**NVIE_020100 – Uncharacterized protein in Nitrososphaera viennensis**

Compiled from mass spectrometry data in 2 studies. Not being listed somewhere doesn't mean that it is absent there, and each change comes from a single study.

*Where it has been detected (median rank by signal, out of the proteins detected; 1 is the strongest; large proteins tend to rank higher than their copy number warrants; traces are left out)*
* cultured cells  rank 210 of 1200 (1 study)

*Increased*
* Nitrososphaera viennensis strain EN76 cultures; 0.1 mM vs 2 mM inorganic carbon, with catalase: 1.6× (n=9)
* Nitrososphaera viennensis strain EN76 cultures; 0 mM vs 0.25 mM inorganic carbon, with pyruvate: 5× (n=5)